## Protein abundance in Pseudomonas putida KT2440 cells grown on glucose under nitrogen-limited and nitrogen-excess conditions (rows 1–266 of 2128)

Pseudomonas putida KT2440 is a soil bacterium used industrially to make polyhydroxyalkanoate (PHA), a carbon-storage polyester held in intracellular granules coated by proteins called phasins. Cells were grown on glucose with either limited or excess nitrogen, since nitrogen shortage triggers PHA accumulation. They were harvested from exponential through late stationary phase. Whole-cell lysates were analysed by label-free mass spectrometry, and all conditions and time points are pooled here.

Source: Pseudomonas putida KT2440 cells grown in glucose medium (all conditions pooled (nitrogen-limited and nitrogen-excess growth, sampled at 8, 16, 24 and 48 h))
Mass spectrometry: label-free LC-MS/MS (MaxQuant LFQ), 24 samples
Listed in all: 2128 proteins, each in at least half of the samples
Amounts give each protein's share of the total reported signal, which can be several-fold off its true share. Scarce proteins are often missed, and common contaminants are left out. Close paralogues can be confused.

rank	gene	accession	description	amount (%)
1	tufB	Q88QN7	Elongation factor Tu-B	2.8
2	groEL	Q88N55	Chaperonin GroEL	1.8
3	fusA	Q88QN8	Elongation factor G 1	1.3
4	aceE	Q88QZ5	Pyruvate dehydrogenase E1 component	1.2
5	atpA	Q88BX2	ATP synthase subunit alpha	1.2
6	dnaK	Q88DU2	Chaperone protein DnaK	1.1
7	atpD	Q88BX4	ATP synthase subunit beta	1.1
8	sucD	Q88FB3	Succinate--CoA ligase	1.1
9	sucC	Q88FB2	Succinate--CoA ligase [ADP-forming] subunit beta	0.99
10	PP_5008	Q88D20	Poly granule-associated protein	0.94
11	rplL	P0A157	Large ribosomal subunit protein bL12	0.93
12	PP_5007	Q88D21	Polyhydroxyalkanoate granule-associated protein GA2	0.92
13	PP_0913	Q88PD7	Imelysin-like domain-containing protein	0.83
14	rplB	Q88QN2	Large ribosomal subunit protein uL2	0.82
15	fliC	Q88ES5	Flagellin	0.79
16	rpsA	Q88M03	30S ribosomal protein S1	0.77
17	arcB	Q88P53	Ornithine carbamoyltransferase, catabolic	0.75
18	arcA	Q88P52	Arginine deiminase	0.74
19	gtsA	Q88P38	Mannose/glucose ABC transporter, glucose-binding periplasmic protein	0.68
20	rpoB	Q88QP2	DNA-directed RNA polymerase subunit beta	0.67
21	idh	Q88FS1	Isocitrate dehydrogenase	0.67
22	tsf	Q88MH9	Elongation factor Ts	0.65
23	rpoC	Q88QP1	DNA-directed RNA polymerase subunit beta'	0.65
24	glnA	Q88CY3	Glutamine synthetase	0.62
25	pgl	Q88P30	6-phosphogluconolactonase	0.61
26	rpsG	Q88QN9	Small ribosomal subunit protein uS7	0.6
27	rplC	Q88QN5	Large ribosomal subunit protein uL3	0.6
28	rplO	Q88QL6	Large ribosomal subunit protein uL15	0.59
29	rplA	Q88QP4	Large ribosomal subunit protein uL1	0.58
30	cspA-II	Q88K29	Nucleic acid cold-shock chaperone	0.57
31	ndk	Q88PK1	Nucleoside diphosphate kinase	0.56
32	rplJ	Q88QP3	Large ribosomal subunit protein uL10	0.55
33	rpsJ	Q88QN6	Small ribosomal subunit protein uS10	0.53
34	rplE	Q88QM3	Large ribosomal subunit protein uL5	0.53
35	groES	Q88N56	Co-chaperonin GroES	0.52
36	fumC-I	Q88PA6	Fumarate hydratase class II	0.5
37	sucB	Q88FB0	Dihydrolipoyllysine-residue succinyltransferase component of 2-oxoglutarate dehydrogenase complex	0.5
38	sucA	Q88FA9	2-oxoglutarate decarboxylase, thiamine-requiring E1 subunit	0.49
39	acpP	Q88LL5	Acyl carrier protein	0.48
40	tig	Q88KJ1	Trigger factor	0.48
41	etfB	Q88F96	Electron transfer flavoprotein subunit beta	0.47
42	spuD	Q88CJ9	Spermidine/putrescine ABC transporter-periplasmic subunit	0.46
43	pvdH	Q88F75	Diaminobutyrate-2-oxoglutarate transaminase	0.45
44	rpsB	Q88MI0	Small ribosomal subunit protein uS2	0.43
45	icd	Q88FS2	Isocitrate dehydrogenase	0.43
46	PP_1366	Q88N50	Transcriptional regulator MvaT, P16 subunit	0.43
47	tsaA	Q88NW9	Putative peroxiredoxin	0.43
48	rplY	Q88PX7	Large ribosomal subunit protein bL25	0.42
49	rpsH	Q88QM1	Small ribosomal subunit protein uS8	0.41
50	yeaG	Q88QU0	Protein kinase	0.39
51	livK	Q88NR4	Branched-chain amino acids ABC transporter-periplasmic leucine binding subunit	0.39
52	rpoA	Q88QL1	DNA-directed RNA polymerase subunit alpha	0.38
53	rpsD	Q88QL2	Small ribosomal subunit protein uS4	0.37
54	rpsF	Q88DE8	Small ribosomal subunit protein bS6	0.36
55	rpsM	Q88QL3	Small ribosomal subunit protein uS13	0.35
56	htpG	Q88FB9	Chaperone protein HtpG	0.35
57	rpsE	Q88QL8	Small ribosomal subunit protein uS5	0.34
58	PP_0766	Q88PT2	DUF1329 domain-containing protein	0.34
59	rplF	Q88QM0	Large ribosomal subunit protein uL6	0.33
60	rplK	Q88QP5	Large ribosomal subunit protein uL11	0.33
61	PP_4981	Q88D47	UPF0312 protein PP_4981	0.33
62	rplI	Q88DF1	Large ribosomal subunit protein bL9	0.33
63	efp	Q88LS0	Elongation factor P	0.32
64	acnB	Q88KF1	Aconitate hydratase B	0.32
65	maeB	Q88CU5	Malic enzyme B	0.32
66	PP_2006	Q88LC9	Protein OrfX2/OrfX3/P47 domain-containing protein	0.32
67	rplM	Q88N97	Large ribosomal subunit protein uL13	0.3
68	eno	Q88MF9	Enolase	0.3
69	rplW	Q88QN3	Large ribosomal subunit protein uL23	0.3
70	rplS	Q88MV3	Large ribosomal subunit protein bL19	0.3
71	infB	Q88DV7	Translation initiation factor IF-2	0.29
72	rplR	Q88QL9	Large ribosomal subunit protein uL18	0.28
73	accC	Q88QD6	Biotin carboxylase	0.28
74	purL	Q88P16	Phosphoribosylformylglycinamidine synthase	0.28
75	davD	Q88RC0	Glutarate-semialdehyde dehydrogenase	0.28
76	rplD	Q88QN4	Large ribosomal subunit protein uL4	0.28
77	ohr	Q88LR9	Organic hydroperoxide resistance protein	0.27
78	sdhA	Q88FA7	Succinate dehydrogenase flavoprotein subunit	0.27
79	katG	Q88GQ0	Catalase-peroxidase	0.27
80	rplV	Q88QN0	Large ribosomal subunit protein uL22	0.26
81	etfA	Q88F97	Electron transfer flavoprotein subunit alpha	0.26
82	rpmC	Q88QM7	Large ribosomal subunit protein uL29	0.26
83	gapB	Q88KZ0	Glyceraldehyde-3-phosphate dehydrogenase	0.26
84	gapA	Q88P44	Glyceraldehyde-3-phosphate dehydrogenase	0.26
85	rpsU	P0A165	Small ribosomal subunit protein bS21	0.25
86	zwfA	Q88P31	Glucose-6-phosphate 1-dehydrogenase	0.25
87	fba	Q88D67	Fructose-1,6-bisphosphate aldolase	0.25
88	hpf	P0A147	Ribosome hibernation promoting factor	0.24
89	pvdJ	Q88F78	Non-ribosomal peptide synthetase (Subunit of ferribactin synthase)	0.24
90	prc	Q88M55	Tail-specific protease prc	0.24
91	argG	P59604	Argininosuccinate synthase	0.24
92	aldB-I	Q88QE9	Aldehyde dehydrogenase	0.24
93	pvdL	Q88F56	Non-ribosomal peptide synthase (Subunit of ferribactin synthase)	0.23
94	aceF	Q88QZ6	Acetyltransferase component of pyruvate dehydrogenase complex	0.23
95	rpsC	Q88QM9	Small ribosomal subunit protein uS3	0.23
96	ppsA	Q88L53	Phosphoenolpyruvate synthase	0.23
97	hupB	Q88KI7	DNA binding regulator, beta subunit B	0.22
98	rplP	Q88QM8	Large ribosomal subunit protein uL16	0.22
99	rplN	Q88QM5	Large ribosomal subunit protein uL14	0.22
100	rpsI	Q88N96	Small ribosomal subunit protein uS9	0.22
101	rplU	Q88Q10	Large ribosomal subunit protein bL21	0.22
102	trxA	Q88CG6	Thioredoxin	0.21
103	alaS	Q88EI8	Alanine--tRNA ligase	0.21
104	davT	Q88RB9	5-aminovalerate aminotransferase DavT	0.21
105	PP_4867	Q88DF8	Branched-chain amino acid ABC transporter, periplasmic amino acid-binding protein (BraC-like)	0.21
106	nrdA	Q88NM8	Ribonucleoside-diphosphate reductase	0.21
107	ilvE	Q88H54	Branched-chain-amino-acid aminotransferase	0.21
108	ygaU	Q88R76	Regulator of murein cross-linking	0.2
109	carB	Q88DU6	Carbamoyl phosphate synthase large chain	0.2
110	PP_4054	Q88FN5	DUF2934 domain-containing protein	0.2
111	PP_3765	Q88GF9	H-NS family protein MvaT	0.19
112	clpB	Q88Q71	Chaperone protein ClpB	0.19
113	pykA	Q88N54	Pyruvate kinase	0.18
114	pal	P0A138	Peptidoglycan-associated lipoprotein	0.18
115	rpmG	Q88CA0	Large ribosomal subunit protein bL33	0.18
116	oprF	Q88L46	Outer membrane porin F	0.18
117	rpsN	Q88QM2	Small ribosomal subunit protein uS14	0.18
118	grpE	Q88DU1	Protein GrpE	0.18
119	PP_3611	Q88GV6	Uncharacterized protein	0.18
120	arcC	Q88P54	Carbamate kinase	0.17
121	rplQ	Q88QL0	Large ribosomal subunit protein bL17	0.17
122	pycB	Q88C37	Pyruvate carboxylase subunit B	0.17
123	pvdD	Q88F79	Non-ribosomal peptide synthetase	0.17
124	slyD	Q88PS2	Peptidyl-prolyl cis-trans isomerase	0.17
125	rpmF	Q88LL9	Large ribosomal subunit protein bL32	0.17
126	hflK	Q88DD5	Protein HflK	0.17
127	atpF	Q88BX0	ATP synthase subunit b	0.17
128	atpG	Q88BX3	ATP synthase gamma chain	0.17
129	tktA	Q88D62	Transketolase	0.16
130	glyA2	Q88Q27	Serine hydroxymethyltransferase 2	0.16
131	ahcY	A0A140FWS3	Adenosylhomocysteinase	0.16
132	edd	Q88P43	Phosphogluconate dehydratase	0.16
133	rplT	Q88K24	Large ribosomal subunit protein bL20	0.16
134	serA	Q88CM5	D-3-phosphoglycerate dehydrogenase / alpha-ketoglutarate reductase	0.16
135	rpsR	Q88DE9	Small ribosomal subunit protein bS18	0.16
136	gltA	Q88FA4	Citrate synthase	0.16
137	gdhB	Q88L55	NAD-specific glutamate dehydrogenase	0.16
138	fliY	Q88RA6	Periplasmic cystine-binding protein	0.16
139	rho	Q88CG7	Transcription termination factor Rho	0.16
140	rplX	Q88QM4	Large ribosomal subunit protein uL24	0.16
141	rpsK	P59374	Small ribosomal subunit protein uS11	0.15
142	ppa	Q88QF6	Inorganic pyrophosphatase	0.15
143	PP_4473	Q88EI9	Aspartate kinase	0.15
144	iscS	Q88PK8	Cysteine desulfurase IscS	0.15
145	rne	Q88LM4	Ribonuclease E	0.15
146	rpmD	Q88QL7	Large ribosomal subunit protein uL30	0.15
147	PP_5395	Q88BY9	N(4)-bis(aminopropyl)spermidine synthase C-terminal domain-containing protein	0.15
148	amaB	Q88CC3	L-piperidine-6-carboxylate dehydrogenase	0.15
149	ftsZ	Q59692	Cell division protein FtsZ	0.15
150	fpr-I	Q88MD5	Ferredoxin--NADP(+) reductase	0.15
151	PP_5661	A0A140FWL3	Putative lipoprotein	0.15
152	pvdM	Q88F85	Putative dipeptidase	0.15
153	proS	Q88NK2	Proline--tRNA ligase	0.15
154	rpsS	Q88QN1	Small ribosomal subunit protein uS19	0.15
155	pvdA	Q88GC8	L-ornithine 5-monooxygenase	0.15
156	ettA	Q88Q24	ADP/ATP ratio sensor and inhibitor of translation	0.14
157	capB	Q88NV5	Cold shock protein CapB	0.14
158	pnp	Q88DW0	Polyribonucleotide nucleotidyltransferase	0.14
159	ppiC-II	Q88IC0	Peptidyl-prolyl cis-trans isomerase C (Rotamase C)	0.14
160	tyrB	Q88LG1	Aminotransferase	0.14
161	adk	P0A136	Adenylate kinase	0.14
162	aspS	Q88NJ4	Aspartate--tRNA(Asp/Asn) ligase	0.14
163	frr	Q88MH7	Ribosome-recycling factor	0.14
164	mcpQ	Q88D09	Methyl-accepting chemotaxis protein McpQ	0.14
165	hupN	Q88P78	Putative DNA-binding protein HU, form N	0.14
166	rpoD	Q88QU7	RNA polymerase sigma factor RpoD	0.14
167	acsA1	Q88EH6	Acetyl-coenzyme A synthetase 1	0.14
168	typA	Q88CY5	Ribosome associated GTPase	0.14
169	ppiB	Q88IU6	Peptidyl-prolyl cis-trans isomerase	0.14
170	aceA	Q88FI0	Isocitrate lyase	0.14
171	rpsP	Q88MV6	Small ribosomal subunit protein bS16	0.14
172	guaB	Q88P22	Inosine-5-monophosphate dehydrogenase	0.13
173	leuA	Q88P28	2-isopropylmalate synthase	0.13
174	fabG	Q88LL6	3-oxoacyl-[acyl-carrier-protein] reductase subunit	0.13
175	rpmA	Q88Q09	Large ribosomal subunit protein bL27	0.13
176	nusA	Q88DV6	Transcription termination/antitermination protein NusA	0.13
177	atpC	Q88BX5	ATP synthase epsilon chain	0.13
178	PP_0168	Q88RG2	Putative surface adhesion protein	0.13
179	serS	Q88FT2	Serine--tRNA ligase	0.13
180	dppA-III	Q88PG5	Dipeptide ABC transporter-periplasmic binding protein	0.13
181	PP_1600	Q88MH1	Skp-like protein	0.13
182	leuB	Q88LE5	3-isopropylmalate dehydrogenase	0.13
183	accB	Q88QD5	Biotin carboxyl carrier protein of acetyl-CoA carboxylase	0.13
184	PP_4448	Q88EL4	Helicase HerA central domain-containing protein	0.12
185	rmf	A0A140FW57	Ribosome modulation factor	0.12
186	hflC	Q88DD6	Protein HflC	0.12
187	pepA	Q88P73	Probable cytosol aminopeptidase	0.12
188	purA	Q88DD8	Adenylosuccinate synthetase	0.12
189	pgk	Q88D64	Phosphoglycerate kinase	0.12
190	metK	Q88D60	S-adenosylmethionine synthase	0.12
191	pvdN	Q88F84	Pyoverdine biosynthesis related protein	0.12
192	pyrG	Q88MG1	CTP synthase	0.12
193	PP_1121	Q88NT3	OmpA family protein	0.12
194	rpsL	Q88QP0	Small ribosomal subunit protein uS12	0.12
195	PP_4222	Q88F76	Putative SyrP protein	0.12
196	valS	Q88P76	Valine--tRNA ligase	0.12
197	infC	Q88K26	Translation initiation factor IF-3	0.12
198	PP_1478	Q88MU0	Putative Xenobiotic reductase	0.12
199	fabV	Q88E33	Enoyl-[acyl-carrier-protein] reductase [NADH]	0.12
200	PP_3089	Q88IB0	Type VI secretion system effector, Hcp1 family	0.11
201	ahpC	Q88K52	Peroxiredoxin, alkylhydroperoxide reductase-small subunit	0.11
202	ridA	Q88C80	Aminoacrylate/iminopropionate hydrolase/deaminase	0.11
203	ftsH	Q88DV1	ATP-dependent zinc metalloprotease FtsH	0.11
204	leuS	Q88DN1	Leucine--tRNA ligase	0.11
205	gmd	Q88LX8	GDP-mannose 4,6-dehydratase	0.11
206	gcvH2	Q88CI8	Glycine cleavage system H protein 2	0.11
207	cysK	Q88E95	Cysteine synthase	0.11
208	fpvA	Q88F81	Outer membrane ferripyoverdine receptor FpvA, TonB-dependent	0.11
209	ilvI	Q88DY8	Acetolactate synthase	0.11
210	guaA	Q88P21	GMP synthase [glutamine-hydrolyzing]	0.11
211	ftsA	Q88N72	Cell division protein FtsA	0.11
212	PP_1157	Q877U6	Acetolactate synthase	0.11
213	accA	Q88MG4	Acetyl-coenzyme A carboxylase carboxyl transferase subunit alpha	0.1
214	PP_5232	Q88CE9	Transcriptional regulator SutA RNAP-binding domain-containing protein	0.1
215	mqo1	Q88PU7	Probable malate:quinone oxidoreductase 1	0.1
216	qor-I	Q88RQ7	Quinone oxidoreductase	0.1
217	artJ	Q88R52	L-arginine ABC transporter-periplasmic binding subunit	0.1
218	surA	Q88QT4	Chaperone SurA	0.1
219	thrS	Q88K27	Threonine--tRNA ligase	0.098
220	PP_2396	Q88K95	DUF4174 domain-containing protein	0.098
221	hslU	Q88D27	ATP-dependent protease ATPase subunit HslU	0.098
222	PP_3145	Q88I56	DUF3313 domain-containing protein	0.097
223	PP_2304	Q88KI6	Peptidylprolyl isomerase	0.097
224	ptxB	Q88PM6	Phosphonate transport system-binding protein	0.097
225	lysS	Q88MS3	Lysine--tRNA ligase	0.097
226	purH	Q88DK3	Bifunctional purine biosynthesis protein PurH	0.096
227	pvdQ	Q88IU8	Acyl-homoserine lactone acylase PvdQ	0.095
228	mreB	Q88PB7	Cell wall structural actin-like protein MreB	0.094
229	dksA	Q88DX5	RNA polymerase-binding transcription factor DksA	0.094
230	pycA	Q88C36	Pyruvate carboxylase subunit A	0.093
231	PP_4881	Q88DE5	Putative Iron ABC transporter, periplasmic iron-binding protein	0.093
232	PP_0368	Q88QW6	Putative Acyl-CoA dehydrogenase	0.092
233	fimV	Q88LE1	Putative motility protein fimV	0.092
234	thiC	Q88DA5	Phosphomethylpyrimidine synthase	0.091
235	PP_5156	Q88CM4	DUF4399 domain-containing protein	0.091
236	fklB-II	Q88M60	Peptidyl-prolyl cis-trans isomerase	0.09
237	secB	Q88CX7	Protein-export protein SecB	0.09
238	fusB	Q88FI4	Elongation factor G 2	0.09
239	dapD	Q88MP1	2,3,4,5-tetrahydropyridine-2,6-dicarboxylate N-succinyltransferase	0.09
240	dps	Q88NJ7	DNA-binding stress protein	0.089
241	murE	Q88N81	UDP-N-acetylmuramoyl-L-alanyl-D-glutamate--2,6-diaminopimelate ligase	0.089
242	gyrA	Q88M08	DNA gyrase subunit A	0.088
243	PP_1113	Q88NU1	Pyridoxal-phosphate dependent enzyme family protein	0.088
244	PP_3127	Q88I74	Putative Exopolysaccharide transport protein	0.088
245	argS	Q88CU1	Arginine--tRNA ligase	0.087
246	gcd	Q88MX4	Quinoprotein glucose dehydrogenase	0.087
247	purC	Q88NG9	Phosphoribosylaminoimidazole-succinocarboxamide synthase	0.087
248	clpX	Q88KI9	ATP-dependent Clp protease ATP-binding subunit ClpX	0.087
249	PP_0202	Q88RD0	CBS domain-containing protein	0.087
250	PP_0998	Q88P55	DUF5064 domain-containing protein	0.086
251	PP_3693	Q88GM8	Putative Transcriptional regulator MvaT, P16 subunit	0.086
252	rnr	Q88DE6	Ribonuclease R	0.086
253	minD	Q88M42	Site-determining protein	0.086
254	fabB	Q88FC3	3-oxoacyl-[acyl-carrier-protein] synthase 1	0.086
255	adhP	Q88G86	Short-chain alcohol dehydrogenase	0.085
256	tolB	P0A173	Tol-Pal system protein TolB	0.085
257	PP_1184	Q88NM3	Dienelactone hydrolase family protein	0.083
258	gatA	Q88PB9	Glutamyl-tRNA(Gln) amidotransferase subunit A	0.083
259	pvdO	Q88F83	Pyoverdine biosynthesis related protein	0.083
260	gltB	Q88CV4	L-glutamate synthase(NADPH) alpha subunit	0.082
261	opgG	Q88D03	Glucans biosynthesis protein G	0.081
262	cbcX	Q88R38	Choline / betaine / carnitine ABC transporter-substrate binding protein	0.081
263	PP_3443	Q88HB7	Putative glyceraldehyde-3-phosphate dehydrogenase	0.081
264	PP_1238	Q88NH1	Putative Lipoprotein	0.08
265	secA	Q88N69	Protein translocase subunit SecA	0.08
266	cynT	Q88RM9	Carbonic anhydrase	0.079

Translation elongation factors, chaperonins, ATP synthase and tricarboxylic acid cycle enzymes lead the list, as expected for a bacterial whole-cell proteome. Two PHA granule-associated phasins rank among the dozen most abundant proteins, and the arginine deiminase pathway enzymes and glutamine synthetase are also prominent. Values are each protein's share of total measured intensity, not absolute amounts. Because nitrogen-limited and nitrogen-replete cultures from growth and stationary phases are combined, these levels are averages over quite different physiological states. The replicates are technical repeats, not independent biological cultures.